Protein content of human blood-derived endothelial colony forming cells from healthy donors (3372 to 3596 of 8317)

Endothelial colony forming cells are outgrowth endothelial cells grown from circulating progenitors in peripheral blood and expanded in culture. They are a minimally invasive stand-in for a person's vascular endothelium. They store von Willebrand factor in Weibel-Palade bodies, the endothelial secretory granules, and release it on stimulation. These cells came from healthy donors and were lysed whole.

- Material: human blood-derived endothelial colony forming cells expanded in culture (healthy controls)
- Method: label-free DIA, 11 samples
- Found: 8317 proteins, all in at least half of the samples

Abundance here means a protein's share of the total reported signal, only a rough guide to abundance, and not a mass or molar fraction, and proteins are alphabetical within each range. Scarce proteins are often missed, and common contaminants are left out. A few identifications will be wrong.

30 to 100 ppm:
gene,protein id,name
ABCC1,P33527,Multidrug resistance-associated protein 1
ABR,Q12979,Active breakpoint cluster region-related protein
ACACA,Q13085,Acetyl-CoA carboxylase 1
ACAD8,Q9UKU7,"Isobutyryl-CoA dehydrogenase, mitochondrial"
ADI1,Q9BV57,Acireductone dioxygenase
AFAP1L1,Q8TED9,Actin filament-associated protein 1-like 1
AFF4,Q9UHB7,AF4/FMR2 family member 4
ALG8,Q9BVK2,"Dolichyl pyrophosphate Glc1Man9GlcNAc2 alpha-1,3-glucosyltransferase"
ARHGEF28,Q8N1W1,Rho guanine nucleotide exchange factor 28
B3GLCT,Q6Y288,"Beta-1,3-glucosyltransferase"
BIRC6,Q9NR09,Dual E2 ubiquitin-conjugating enzyme/E3 ubiquitin-protein ligase BIRC6
BOK,Q9UMX3,Bcl-2-related ovarian killer protein
C1orf52,Q8N6N3,UPF0690 protein C1orf52
CARD16,Q5EG05,Caspase recruitment domain-containing protein 16
CCDC90B,Q9GZT6,"Coiled-coil domain-containing protein 90B, mitochondrial"
CCNYL1,Q8N7R7,Cyclin-Y-like protein 1
CD2BP2,O95400,CD2 antigen cytoplasmic tail-binding protein 2
CHCHD4,Q8N4Q1,Mitochondrial intermembrane space import and assembly protein 40
CNOT3,O75175,CCR4-NOT transcription complex subunit 3
COASY,Q13057,Bifunctional coenzyme A synthase
COMMD6,Q7Z4G1,COMM domain-containing protein 6
COMMD7,Q86VX2,COMM domain-containing protein 7
CPQ,Q9Y646,Carboxypeptidase Q
CSNK1E,P49674,Casein kinase I isoform epsilon
CSNK1G2/CSNK1G1/CSNK1G3,P78368,Casein kinase I isoform gamma-2
DDX56,Q9NY93,Probable ATP-dependent RNA helicase DDX56
DHRS4,Q9BTZ2,Dehydrogenase/reductase SDR family member 4
DNAAF5,Q86Y56,Dynein axonemal assembly factor 5
DPP9,Q86TI2,Dipeptidyl peptidase 9
EFR3A,Q14156,Protein EFR3 homolog A
EIF2D,P41214,Eukaryotic translation initiation factor 2D
EXOSC3,Q9NQT5,Exosome complex component RRP40
FBXO7,Q9Y3I1,F-box only protein 7
FLI1,Q01543,Friend leukemia integration 1 transcription factor
GGCX,P38435,Vitamin K-dependent gamma-carboxylase
GOLM2,Q6P4E1,Protein GOLM2
GPN1,Q9HCN4,GPN-loop GTPase 1
HDAC7,Q8WUI4,Histone deacetylase 7
HLA-E,P13747,"HLA class I histocompatibility antigen, alpha chain E"
INTS5,Q6P9B9,Integrator complex subunit 5
LAS1L,Q9Y4W2,Ribosomal biogenesis protein LAS1L
LCMT1,Q9UIC8,Leucine carboxyl methyltransferase 1
LMF2,Q9BU23,Lipase maturation factor 2
LRCH3,Q96II8,DISP complex protein LRCH3
LSM5,Q9Y4Y9,U6 snRNA-associated Sm-like protein LSm5
MAP2K4,P45985,Dual specificity mitogen-activated protein kinase kinase 4
METTL26,Q96S19,Methyltransferase-like 26
MIA2,Q96PC5,Melanoma inhibitory activity protein 2
MICAL2,O94851,[F-actin]-monooxygenase MICAL2
MPG,P29372,DNA-3-methyladenine glycosylase
MRPL57,Q9BQC6,Large ribosomal subunit protein mL63
MRPS12,O15235,Small ribosomal subunit protein uS12m
MRPS26,Q9BYN8,Small ribosomal subunit protein mS26
MTFR1L,Q9H019,Mitochondrial fission regulator 1-like
NAXD,Q8IW45,ATP-dependent (S)-NAD(P)H-hydrate dehydratase
NEDD4,P46934,E3 ubiquitin-protein ligase NEDD4
NELFE,P18615,Negative elongation factor E
NMD3,Q96D46,60S ribosomal export protein NMD3
NOTCH1,P46531,Neurogenic locus notch homolog protein 1
NUDCD3,Q8IVD9,NudC domain-containing protein 3
OGDHL,Q9ULD0,"2-oxoglutarate dehydrogenase-like, mitochondrial"
PARP12,Q9H0J9,Protein mono-ADP-ribosyltransferase PARP12
PDGFB,P01127,Platelet-derived growth factor subunit B
PDHX,O00330,"Pyruvate dehydrogenase protein X component, mitochondrial"
PIK3C2A,O00443,Phosphatidylinositol 4-phosphate 3-kinase C2 domain-containing subunit alpha
PIP4K2A,P48426,Phosphatidylinositol 5-phosphate 4-kinase type-2 alpha
POGZ,Q7Z3K3,Pogo transposable element with ZNF domain
POLR2L,P62875,"DNA-directed RNA polymerases I, II, and III subunit RPABC5"
POLR3D,P05423,DNA-directed RNA polymerase III subunit RPC4
PPP2R1B,P30154,Serine/threonine-protein phosphatase 2A 65 kDa regulatory subunit A beta isoform
PPP2R5C,Q13362,Serine/threonine-protein phosphatase 2A 56 kDa regulatory subunit gamma isoform
PRKCA,P17252,Protein kinase C alpha type
PRPF38B,Q5VTL8,Pre-mRNA-splicing factor 38B
PSME3IP1,Q9GZU8,PSME3-interacting protein
QPCTL,Q9NXS2,Glutaminyl-peptide cyclotransferase-like protein
QRICH1,Q2TAL8,Transcriptional regulator QRICH1
RAB3A,P20336,Ras-related protein Rab-3A
RBM42,Q9BTD8,RNA-binding protein 42
RFT1,Q96AA3,Man(5)GlcNAc(2)-PP-dolichol translocation protein RFT1
RPS6KB1,P23443,Ribosomal protein S6 kinase beta-1
RRP1B,Q14684,Ribosomal RNA processing protein 1 homolog B
RTF1,Q92541,RNA polymerase-associated protein RTF1 homolog
SLC17A5,Q9NRA2,Sialin
SLC35B2,Q8TB61,Adenosine 3'-phospho 5'-phosphosulfate transporter 1
SLC9A1,P19634,Sodium/hydrogen exchanger 1
SMIM20,Q8N5G0,Small integral membrane protein 20
SNX17,Q15036,Sorting nexin-17
STX16,O14662,Syntaxin-16
SURF6,O75683,Surfeit locus protein 6
TBCD,Q9BTW9,Tubulin-specific chaperone D
TBK1,Q9UHD2,Serine/threonine-protein kinase TBK1
TEK,Q02763,Angiopoietin-1 receptor
TIMM23,O14925,Mitochondrial import inner membrane translocase subunit Tim23
TM9SF1,O15321,Transmembrane 9 superfamily member 1
TRAPPC4,Q9Y296,Trafficking protein particle complex subunit 4
TUBGCP2,Q9BSJ2,Gamma-tubulin complex component 2
TXNDC11,Q6PKC3,Thioredoxin domain-containing protein 11
UBE4A,Q14139,Ubiquitin conjugation factor E4 A
UBE4B,O95155,Ubiquitin conjugation factor E4 B
UBQLN4,Q9NRR5,Ubiquilin-4
USE1,Q9NZ43,Vesicle transport protein USE1
USP15,Q9Y4E8,Ubiquitin carboxyl-terminal hydrolase 15
UTP14A,Q9BVJ6,U3 small nucleolar RNA-associated protein 14 homolog A
VPS33A,Q96AX1,Vacuolar protein sorting-associated protein 33A
WDR37,Q9Y2I8,WD repeat-containing protein 37
YTHDC2,Q9H6S0,3'-5' RNA helicase YTHDC2
YY1,P25490,Transcriptional repressor protein YY1
ZC3HAV1L,Q96H79,Zinc finger CCCH-type antiviral protein 1-like
ZNF598,Q86UK7,E3 ubiquitin-protein ligase ZNF598
ZZEF1,O43149,Zinc finger ZZ-type and EF-hand domain-containing protein 1

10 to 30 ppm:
symbol,accession,name
ABCC4,O15439,ATP-binding cassette sub-family C member 4
ACSF3,Q4G176,"Malonate--CoA ligase ACSF3, mitochondrial"
ACVRL1,P37023,Activin receptor type-1-like
AFAP1,Q8N556,Actin filament-associated protein 1
ARHGAP31,Q2M1Z3,Rho GTPase-activating protein 31
ARID4B,Q4LE39,AT-rich interactive domain-containing protein 4B
ARL6IP4,Q66PJ3,ADP-ribosylation factor-like protein 6-interacting protein 4
ARMCX2,Q7L311,Armadillo repeat-containing X-linked protein 2
ASAP2,O43150,"Arf-GAP with SH3 domain, ANK repeat and PH domain-containing protein 2"
ATG2B,Q96BY7,Autophagy-related protein 2 homolog B
ATP8B1,O43520,Phospholipid-transporting ATPase IC
BCKDK,O14874,Branched-chain alpha-ketoacid dehydrogenase kinase
BLOC1S2,Q6QNY1,Biogenesis of lysosome-related organelles complex 1 subunit 2
BLOC1S3,Q6QNY0,Biogenesis of lysosome-related organelles complex 1 subunit 3
BTD,P43251,Biotinidase
CAMSAP2,Q08AD1,Calmodulin-regulated spectrin-associated protein 2
CBLB,Q13191,E3 ubiquitin-protein ligase CBL-B
CDK2,P24941,Cyclin-dependent kinase 2
CDK9,P50750,Cyclin-dependent kinase 9
CEBPZ,Q03701,CCAAT/enhancer-binding protein zeta
CEMIP2,Q9UHN6,Cell surface hyaluronidase CEMIP2
CETN2,P41208,Centrin-2
CUTC,Q9NTM9,Copper homeostasis protein cutC homolog
CYHR1,Q6ZMK1,Cysteine and histidine-rich protein 1
DCAF7,P61962,DDB1- and CUL4-associated factor 7
DDX47,Q9H0S4,Probable ATP-dependent RNA helicase DDX47
DIP2B,Q9P265,Disco-interacting protein 2 homolog B
DNAJB6,O75190,DnaJ homolog subfamily B member 6
ENO2,P09104,Gamma-enolase
EPB41,P11171,Protein 4.1
ERLEC1,Q96DZ1,Endoplasmic reticulum lectin 1
EXOSC1,Q9Y3B2,Exosome complex component CSL4
F13A1,P00488,Coagulation factor XIII A chain
FER,P16591,Tyrosine-protein kinase Fer
FLT4,P35916,Vascular endothelial growth factor receptor 3
FXR2,P51116,RNA-binding protein FXR2
GALK2,Q01415,N-acetylgalactosamine kinase
GNAL,P38405,Guanine nucleotide-binding protein G(olf) subunit alpha
GOLGA3,Q08378,Golgin subfamily A member 3
GYS1,P13807,"Glycogen [starch] synthase, muscle"
HACL1,Q9UJ83,2-hydroxyacyl-CoA lyase 1
HEG1,Q9ULI3,Protein HEG homolog 1
HGSNAT,Q68CP4,Heparan-alpha-glucosaminide N-acetyltransferase
HSPA12B,Q96MM6,Heat shock 70 kDa protein 12B
INPPL1,O15357,"Phosphatidylinositol 3,4,5-trisphosphate 5-phosphatase 2"
ITFG1,Q8TB96,T-cell immunomodulatory protein
L3MBTL3,Q96JM7,Lethal(3)malignant brain tumor-like protein 3
LEO1,Q8WVC0,RNA polymerase-associated protein LEO1
LTBP3,Q9NS15,Latent-transforming growth factor beta-binding protein 3
MEPCE,Q7L2J0,7SK snRNA methylphosphate capping enzyme
MPP1,Q00013,55 kDa erythrocyte membrane protein
MRPL34,Q9BQ48,Large ribosomal subunit protein bL34m
MRTFB,Q9ULH7,Myocardin-related transcription factor B
MTSS1,O43312,Protein MTSS 1
NAA25,Q14CX7,"N-alpha-acetyltransferase 25, NatB auxiliary subunit"
NAT14,Q8WUY8,Probable N-acetyltransferase 14
NCBP3,Q53F19,Nuclear cap-binding protein subunit 3
NENF,Q9UMX5,Neudesin
NMNAT1,Q9HAN9,Nicotinamide/nicotinic acid mononucleotide adenylyltransferase 1
NT5C,Q8TCD5,"5'(3')-deoxyribonucleotidase, cytosolic type"
NTAN1,Q96AB6,Protein N-terminal asparagine amidohydrolase
PCYT2,Q99447,Ethanolamine-phosphate cytidylyltransferase
PDE6D,O43924,"Retinal rod rhodopsin-sensitive cGMP 3',5'-cyclic phosphodiesterase subunit delta"
PHLDB2,Q86SQ0,Pleckstrin homology-like domain family B member 2
PHYKPL,Q8IUZ5,5-phosphohydroxy-L-lysine phospho-lyase
PI4KA,P42356,Phosphatidylinositol 4-kinase alpha
PLCD3,Q8N3E9,"1-phosphatidylinositol 4,5-bisphosphate phosphodiesterase delta-3"
PLPP3,O14495,Phospholipid phosphatase 3
PLRG1,O43660,Pleiotropic regulator 1
PNO1,Q9NRX1,RNA-binding protein PNO1
PPP2R5A,Q15172,Serine/threonine-protein phosphatase 2A 56 kDa regulatory subunit alpha isoform
PPP4R3A,Q6IN85,Serine/threonine-protein phosphatase 4 regulatory subunit 3A
PRKACB,P22694,cAMP-dependent protein kinase catalytic subunit beta
PSMB9,P28065,Proteasome subunit beta type-9
PTDSS2,Q9BVG9,Phosphatidylserine synthase 2
PTGR3,Q8N4Q0,Prostaglandin reductase 3
QTRT2,Q9H974,Queuine tRNA-ribosyltransferase accessory subunit 2
RAB29,O14966,Ras-related protein Rab-7L1
RALBP1,Q15311,RalA-binding protein 1
RAPGEF2,Q9Y4G8,Rap guanine nucleotide exchange factor 2
RBM26,Q5T8P6,RNA-binding protein 26
RBM28,Q9NW13,RNA-binding protein 28
RBM5,P52756,RNA-binding protein 5
RELN,P78509,Reelin
RFLNA,Q6ZTI6,Refilin-A
RRAS2,P62070,Ras-related protein R-Ras2
SCD5,Q86SK9,Stearoyl-CoA desaturase 5
SCFD2,Q8WU76,Sec1 family domain-containing protein 2
SLAIN2,Q9P270,SLAIN motif-containing protein 2
SLC25A29,Q8N8R3,Mitochondrial basic amino acids transporter
SMIM12,Q96EX1,Small integral membrane protein 12
SMTN,P53814,Smoothelin
SNX27,Q96L92,Sorting nexin-27
SSU72,Q9NP77,RNA polymerase II subunit A C-terminal domain phosphatase SSU72
STAM2,O75886,Signal transducing adapter molecule 2
TAOK2,Q9UL54,Serine/threonine-protein kinase TAO2
TBC1D5,Q92609,TBC1 domain family member 5
TBCC,Q15814,Tubulin-specific chaperone C
THNSL1,Q8IYQ7,Threonine synthase-like 1
TLE1,Q04724,Transducin-like enhancer protein 1
TMEM97,Q5BJF2,Sigma intracellular receptor 2
TMTC3,Q6ZXV5,Protein O-mannosyl-transferase TMTC3
TNK2,Q07912,Activated CDC42 kinase 1
TOR2A,Q5JU69,Torsin-2A
TPD52,P55327,Tumor protein D52
TPRKB,Q9Y3C4,EKC/KEOPS complex subunit TPRKB
TTC27,Q6P3X3,Tetratricopeptide repeat protein 27
TXNRD2,Q9NNW7,"Thioredoxin reductase 2, mitochondrial"
WDR36,Q8NI36,WD repeat-containing protein 36
WDR82,Q6UXN9,WD repeat-containing protein 82
WIPF1,O43516,WAS/WASL-interacting protein family member 1
WLS,Q5T9L3,Protein wntless homolog
XPC,Q01831,DNA repair protein complementing XP-C cells
YTHDF1,Q9BYJ9,YTH domain-containing family protein 1
ZDHHC13,Q8IUH4,Palmitoyltransferase ZDHHC13